Cytochrome c oxidase subunit 7B (COX7B) in Sus scrofa

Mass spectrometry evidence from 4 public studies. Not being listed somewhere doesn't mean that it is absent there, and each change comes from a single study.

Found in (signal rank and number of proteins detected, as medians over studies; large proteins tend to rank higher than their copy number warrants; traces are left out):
stomach fundus: #120 of 2400 (1 study)
duodenum: #290 of 3500 (1 study)
stomach pylorus: #430 of 3000 (1 study)
distal colon: #480 of 3200 (1 study)
cecum: #580 of 3500 (1 study)
proximal colon: #750 of 3500 (1 study)
pancreas: #2400 of 6900 (1 study)
pancreatic ductal organoids: #3400 of 8300 (1 study)
anterior pituitary cells: #3200 of 6400 (1 study)